Protein differences between human pancreatic ductal adenocarcinoma and normal pancreas in FFPE tissue (rows 1–180 of 1443)

Formalin-fixed, paraffin-embedded tissue from pancreatic ductal adenocarcinoma was compared with normal pancreas. This cancer forms gland-like structures of ductal-type epithelium embedded in an abundant fibrous (desmoplastic) stroma. As it grows, it replaces the acinar tissue.

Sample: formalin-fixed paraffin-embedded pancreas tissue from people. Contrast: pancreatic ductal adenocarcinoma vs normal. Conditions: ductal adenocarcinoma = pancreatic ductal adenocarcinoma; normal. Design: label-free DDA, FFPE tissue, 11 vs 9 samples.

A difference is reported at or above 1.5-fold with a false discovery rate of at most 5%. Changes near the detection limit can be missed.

Of 2803 proteins compared, 750 were higher and 693 lower in “ductal adenocarcinoma” than in “normal”.

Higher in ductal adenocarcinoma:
gene	accession	protein	factor	replicates agreeing
COL12A1	Q99715	Collagen alpha-1(XII) chain	180×	11/11
THBS1	P07996	Thrombospondin-1	160×	11/11
PALLD	Q8WX93	Palladin	99×	11/11
FLNC	Q14315	Filamin-C	92×	11/11
MUC5AC	P98088	Mucin-5AC	84×	10/11
POSTN	Q15063	Periostin	74×	11/11
ITGB4	P16144	Integrin beta-4	66×	11/11
AEBP1	Q8IUX7	Adipocyte enhancer-binding protein 1	49×	11/11
ITGAM	P11215	Integrin alpha-M	43×	10/10
CEACAM5	P06731	Cell adhesion molecule CEACAM5	42×	11/11
VCAN	P13611	Versican core protein	39×	11/11
LGALS3BP	Q08380	Galectin-3-binding protein	39×	11/11
FBLN2	P98095	Fibulin-2	36×	11/11
NNMT	P40261	Nicotinamide N-methyltransferase	35×	11/11
NQO1	P15559	NAD(P)H dehydrogenase [quinone] 1	28×	11/11
MYOF	Q9NZM1	Myoferlin	27×	11/11
FN1	P02751	Fibronectin	27×	11/11
ITGAV	P06756	Integrin alpha-V	24×	11/11
PFKP	Q01813	ATP-dependent 6-phosphofructokinase, platelet type	22×	11/11
MX1	P20591	Interferon-induced GTP-binding protein Mx1	19×	10/11
TNC	Q4LE33		18×	11/11
LMO7	Q8WWI1	LIM domain only protein 7	18×	11/11
TGFB1I1	O43294	Transforming growth factor beta-1-induced transcript 1 protein	17×	11/11
PPL	O60437	Periplakin	17×	10/11
TYMP	P19971	Thymidine phosphorylase	16×	11/11
ITIH1	P19827	Inter-alpha-trypsin inhibitor heavy chain H1	16×	11/11
B3KN06	B3KN06	Coronin	16×	11/11
PDLIM7	Q9NR12	PDZ and LIM domain protein 7	15×	11/11
PDLIM3	Q53GG5	PDZ and LIM domain protein 3	15×	11/11
INF2	Q27J81	Inverted formin-2	14×	11/11
EPPK1	P58107	Epiplakin	14×	11/11
FBLN1	P23142	Fibulin-1	14×	11/11
COLGALT1	Q8NBJ5	Procollagen galactosyltransferase 1	14×	11/11
CALD1	Q05682	Caldesmon	13×	11/11
LTBP2	Q14767	Latent-transforming growth factor beta-binding protein 2	13×	11/11
MFAP2	P55001	Microfibrillar-associated protein 2	13×	11/11
SERPINH1	P50454	Serpin H1	12×	11/11
QSOX1	O00391	Sulfhydryl oxidase 1	12×	11/11
LTF	P02788	Lactotransferrin	11×	10/11
ZYX	Q15942	Zyxin	11×	11/11
SERPINF1	P36955	Pigment epithelium-derived factor	11×	11/11
VASP	P50552	Vasodilator-stimulated phosphoprotein	11×	11/11
AKR1B10	O60218	Aldo-keto reductase family 1 member B10	11×	10/10
ASPH	Q12797	Aspartyl/asparaginyl beta-hydroxylase	11×	11/11
FTL	P02792	Ferritin light chain	10×	11/11
DES	P17661	Desmin	10×	11/11
ENO2	P09104	Gamma-enolase	10×	11/11

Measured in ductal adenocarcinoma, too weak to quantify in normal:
gene	accession	name	replicates detected
CEACAM6	P40199	Cell adhesion molecule CEACAM6	11/11
S100P	P25815	Protein S100-P	10/11
PLOD3	O60568	Multifunctional procollagen lysine hydroxylase and glycosyltransferase LH3	11/11
LAMB3	Q13751	Laminin subunit beta-3	11/11
SERPINB5	P36952	Serpin B5	11/11
MUC5B	Q9HC84	Mucin-5B	10/11
CDK1	P06493	Cyclin-dependent kinase 1	9/11
GPRC5A	Q8NFJ5	Retinoic acid-induced protein 3	11/11
LSP1	P33241	Lymphocyte-specific protein 1	11/11
TAPBP	O15533	Tapasin	11/11
PDLIM4	P50479	PDZ and LIM domain protein 4	11/11
AK4	P27144	Adenylate kinase 4, mitochondrial	11/11
EPS8L1	Q8TE68	Epidermal growth factor receptor kinase substrate 8-like protein 1	11/11
POTEKP	Q9BYX7	Putative beta-actin-like protein 3	11/11
PLOD2	O00469	Procollagen-lysine,2-oxoglutarate 5-dioxygenase 2	11/11
P4HA2	O15460	Prolyl 4-hydroxylase subunit alpha-2	11/11
EPS8	Q12929	Epidermal growth factor receptor kinase substrate 8	10/11
JPT1	Q9UK76	Jupiter microtubule associated homolog 1	11/11
FMOD	Q06828	Fibromodulin	11/11
CYP2S1	Q96SQ9	Cytochrome P450 2S1	9/11
MXRA5	Q9NR99	Matrix-remodeling-associated protein 5	11/11
OAS2	P29728	2'-5'-oligoadenylate synthase 2	11/11
LGMN	Q99538	Legumain	10/11
ITIH3	Q06033	Inter-alpha-trypsin inhibitor heavy chain H3	11/11
ISLR	O14498	Immunoglobulin superfamily containing leucine-rich repeat protein	11/11
CPOX	P36551	Oxygen-dependent coproporphyrinogen-III oxidase, mitochondrial	10/11
TAP1	Q03518	Antigen peptide transporter 1	11/11
COL3A1	P02461	Collagen alpha-1(III) chain	11/11
MSLN	Q13421	Mesothelin	9/11
CLIC3	O95833	Chloride intracellular channel protein 3	9/11
C8A	P07357	Complement component C8 alpha chain	11/11
FAP	Q12884	Prolyl endopeptidase FAP	11/11
LTBP1	Q14766	Latent-transforming growth factor beta-binding protein 1	11/11
STING1	Q86WV6	Stimulator of interferon genes protein	10/11
CRTAP	O75718	Cartilage-associated protein	11/11
RNASE2	P10153	Non-secretory ribonuclease	9/11
TRIP10	Q15642	Cdc42-interacting protein 4	11/11
MGLL	Q99685	Monoglyceride lipase	11/11
PGLYRP2	Q96PD5	N-acetylmuramoyl-L-alanine amidase	11/11
C1QA	P02745	Complement C1q subcomponent subunit A	9/11
CALB2	P22676	Calretinin	9/11
PDLIM2	Q96JY6	PDZ and LIM domain protein 2	11/11
ECM1	Q16610	Extracellular matrix protein 1	10/11
VILL	O15195	Villin-like protein	11/11
NMES1	Q9C002	Normal mucosa of esophagus-specific gene 1 protein	11/11
FHL3	Q13643	Four and a half LIM domains protein 3	11/11
DUSP23	Q9BVJ7	Dual specificity protein phosphatase 23	10/11

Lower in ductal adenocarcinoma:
gene	protein id	description	factor	replicates agreeing
AMY2A	P04746	Pancreatic alpha-amylase	25000×	10/10
PDIA2	Q13087	Protein disulfide-isomerase A2	3000×	8/8
CEL	P19835	Bile salt-activated lipase	2800×	10/10
PNLIP	P16233	Pancreatic triacylglycerol lipase	2700×	11/11
CPB1	P15086	Carboxypeptidase B	1900×	11/11
CPA2	P48052	Carboxypeptidase A2	1800×	7/7
CELA2A	P08217	Chymotrypsin-like elastase family member 2A	1500×	11/11
CTRC	Q99895	Chymotrypsin-C	1400×	7/7
PNLIPRP2	P54317	Pancreatic lipase-related protein 2	800×	7/7
CTRB2	Q6GPI1	Chymotrypsinogen B2	720×	9/9
PRSS3	A1A508	trypsin	720×	8/8
CELA3B	P08861	Chymotrypsin-like elastase family member 3B	570×	4/4
CPA1	P15085	Carboxypeptidase A1	490×	11/11
SARDH	Q5SYV1	Sarcosine dehydrogenase	390×	6/6
CLPS	P04118	Colipase	340×	4/4
CELA3A	P09093	Chymotrypsin-like elastase family member 3A	230×	5/5
ABAT	P80404	4-aminobutyrate aminotransferase, mitochondrial	230×	9/9
GSTA2	P09210	Glutathione S-transferase A2	130×	8/8
GATM	P50440	Glycine amidinotransferase, mitochondrial	110×	11/11
PRSS2	P07478	Trypsin-2	100×	4/4
PSAT1	Q9Y617	Phosphoserine aminotransferase	87×	6/6
ALDH1L2	Q3SY69	Mitochondrial 10-formyltetrahydrofolate dehydrogenase	75×	11/11
GP2	P55259	Pancreatic secretory granule membrane major glycoprotein GP2	70×	3/3
TMEM214	B3LEU8	TMEM214 protein	64×	10/10
AOX1	Q06278	Aldehyde oxidase	52×	3/3
REG1A	P05451	Lithostathine-1-alpha	51×	10/10
FKBP11	Q9NYL4	Peptidyl-prolyl cis-trans isomerase FKBP11	47×	11/11
DPEP1	P16444	Dipeptidase 1	37×	11/11
IMPA2	O14732	Inositol monophosphatase 2	35×	4/4
PBLD	P30039	Phenazine biosynthesis-like domain-containing protein	35×	3/3
EPHX2	P34913	Bifunctional epoxide hydrolase 2	34×	9/9
PRSS1	P07477	Serine protease 1	32×	11/11
SNTB1	Q13884	Beta-1-syntrophin	31×	6/6
ASNS	P08243	Asparagine synthetase [glutamine-hydrolyzing]	29×	3/3
BCAT1	P54687	Branched-chain-amino-acid aminotransferase, cytosolic	26×	8/8
GNMT	Q14749	Glycine N-methyltransferase	25×	2/2
HEL-S-113	V9HW79	D-3-phosphoglycerate dehydrogenase	22×	11/11
ENPP1	P22413	Ectonucleotide pyrophosphatase/phosphodiesterase family member 1	18×	4/4
MCCC1	Q96RQ3	Methylcrotonoyl-CoA carboxylase subunit alpha, mitochondrial	18×	9/9
SEC11C	Q9BY50	Signal peptidase complex catalytic subunit SEC11C	18×	6/6
HMGCS2	P54868	Hydroxymethylglutaryl-CoA synthase, mitochondrial	15×	5/5
CRAT	P43155	Carnitine O-acetyltransferase	15×	9/9
ETFDH	Q16134	Electron transfer flavoprotein-ubiquinone oxidoreductase, mitochondrial	14×	10/10
B2R7S0	B2R7S0	cDNA, FLJ93576, highly similar to Homo sapiens arylsulfatase E (chondrodysplasia punctata 1) (ARSE), mRNA	14×	3/3
NUCB2	P80303	Nucleobindin-2	12×	11/11
PDCD4	Q53EL6	Programmed cell death protein 4	12×	10/10
RNASE1	P07998	Ribonuclease pancreatic	11×	7/7

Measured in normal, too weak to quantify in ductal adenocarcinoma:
gene	accession	description	replicates detected
AMY2B	P19961	Alpha-amylase 2B	9/9
SYCN	Q0VAF6	Syncollin	9/9
PLA2G1B	P04054	Phospholipase A2	9/9
CTRL	P40313	Chymotrypsin-like protease CTRL-1	9/9
KLK1	P06870	Kallikrein-1	9/9
TPST2	O60704	Protein-tyrosine sulfotransferase 2	9/9
CUZD1	Q86UP6	CUB and zona pellucida-like domain-containing protein 1	9/9
LGALS2	P05162	Galectin-2	9/9
SPCS3	P61009	Signal peptidase complex subunit 3	9/9
MAT1A	Q00266	S-adenosylmethionine synthase isoform type-1	9/9
RGN	Q15493	Regucalcin	9/9
CTRB1	P17538	Chymotrypsinogen B	8/9
GCAT	O75600	2-amino-3-ketobutyrate coenzyme A ligase, mitochondrial	9/9
IGFBP2	P18065	Insulin-like growth factor-binding protein 2	9/9
SLC33A1	O00400	Acetyl-coenzyme A transporter 1	9/9
HOGA1	Q86XE5	4-hydroxy-2-oxoglutarate aldolase, mitochondrial	9/9
CFTR	P13569	Cystic fibrosis transmembrane conductance regulator	9/9
CA4	P22748	Carbonic anhydrase 4	9/9
ACADL	P28330	Long-chain specific acyl-CoA dehydrogenase, mitochondrial	9/9
ITGA2B	P08514	Integrin alpha-IIb	9/9
TMED6	Q8WW62	Transmembrane emp24 domain-containing protein 6	8/9
NUDT9	Q9BW91	ADP-ribose pyrophosphatase, mitochondrial	8/9
SLC43A1	O75387	Large neutral amino acids transporter small subunit 3	9/9
ALG9	Q9H6U8	Alpha-1,2-mannosyltransferase ALG9	9/9
CBS	P35520	Cystathionine beta-synthase	9/9
ACSM3	Q53FZ2	Acyl-coenzyme A synthetase ACSM3, mitochondrial	8/9
MCEE	Q96PE7	Methylmalonyl-CoA epimerase, mitochondrial	9/9
BHLHA15	Q7RTS1	Class A basic helix-loop-helix protein 15	9/9
SLC16A10	Q8TF71	Monocarboxylate transporter 10	9/9
NRCAM	Q92823	Neuronal cell adhesion molecule	8/9
CYB561	P49447	Transmembrane ascorbate-dependent reductase CYB561	9/9
GGACT	Q9BVM4	Gamma-glutamylaminecyclotransferase	9/9
SUOX	P51687	Sulfite oxidase, mitochondrial	8/9
AQP1	P29972	Aquaporin-1	8/9
THNSL1	Q8IYQ7	Threonine synthase-like 1	8/9
COQ9	O75208	Ubiquinone biosynthesis protein COQ9, mitochondrial	8/9
CYP7B1	O75881	Cytochrome P450 7B1	8/9
ND5	D7P652	NADH-ubiquinone oxidoreductase chain 5	9/9
DTNA	Q9Y4J8	Dystrobrevin alpha	9/9

Gains include the mucins MUC5AC and MUC5B, the adhesion molecules CEACAM5 and CEACAM6, and S100P, all typical of ductal adenocarcinoma, along with stromal matrix proteins such as collagen XII, periostin, fibronectin and versican. Acinar enzymes and secretory granule proteins such as GP2 and syncollin are lower or not detected in the tumours. These losses reflect the loss of acinar tissue.